Drosophila melanogaster Srp54k, Signal recognition particle 54 kDa protein [Q9V3D9]

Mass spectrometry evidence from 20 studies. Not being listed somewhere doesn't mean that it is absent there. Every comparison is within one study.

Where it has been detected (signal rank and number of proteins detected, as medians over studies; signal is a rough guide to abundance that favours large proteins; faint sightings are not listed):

- male accessory gland [no. 330 of 1500 (1 study)]
- prepupa [no. 860 of 6900 (1 study)]
- larva [no. 1000 of 5100 (2 studies, 700 to 1400)]
- S2 cells [no. 570 of 1400 (1 study)]
- embryo [no. 660 of 1600 (1 study)]
- S2 cells (Drosophila melanogaster with Cricket paralysis virus) [no. 620 of 1400 (1 study)]
- whole body [no. 1300 of 4900 (2 studies, 1100 to 1400)]
- testis [no. 1400 of 5700 (1 study)]
- S2R+ cells [no. 1200 of 4200 (1 study)]
- midgut [no. 1000 of 2400 (1 study)]
- head [no. 1800 of 5300 (3 studies, 1300 to 2400)]
- flight muscle [no. 1200 of 2200 (1 study)]

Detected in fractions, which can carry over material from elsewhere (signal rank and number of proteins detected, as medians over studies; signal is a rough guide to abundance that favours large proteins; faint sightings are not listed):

- S2 cells, lipid droplets [no. 380 of 4100 (1 study)]
- L2-4 cells, final pellet [no. 470 of 3300 (1 study)]
- embryo, nucleus [no. 620 of 3600 (1 study)]
- L2-4 cells, chromatin [no. 740 of 3400 (1 study)]
- L2-4 cells, soluble nuclear extract [no. 790 of 3800 (1 study)]
- L2-4 cells, membranes [no. 820 of 3900 (1 study)]
- L2-4 cells, cytoplasm [no. 920 of 3300 (1 study)]

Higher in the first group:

- salm knockdown vs wild type, in indirect flight muscles of adult Drosophila melanogaster: 1.7-fold (n=2)

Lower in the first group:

- POLγ exonuclease-deficient mtDNA mutator vs tamas wild-type control, in fat body of third instar Drosophila melanogaster larvae: 1.7-fold (n=4)

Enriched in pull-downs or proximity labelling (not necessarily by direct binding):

- cytosolic V5-TurboID vs lacZ without TurboID, in NeutrAvidin pull-downs of biotinylated proteins from fat body of Drosophila melanogaster larvae 0 h after wing imaginal disc ablation: 6.1-fold (n=3)
- cytosolic V5-TurboID vs lacZ without TurboID, in NeutrAvidin pull-downs of biotinylated proteins from fat body of non-ablated Drosophila melanogaster larvae, sampled at the 0 h time point: 7.4-fold (n=3)
- Vasa-GFP pull-down vs GFP alone, in anti-GFP pull-downs from ovaries of transgenic Drosophila melanogaster flies: quantified only in Vasa (n=3)
- Cmb:GFP with GFP nanobody-TurboID vs flies without Cmb:GFP, in streptavidin pull-downs from testes lysates of Drosophila expressing GFP nanobody-TurboID: 2.7-fold (n=3)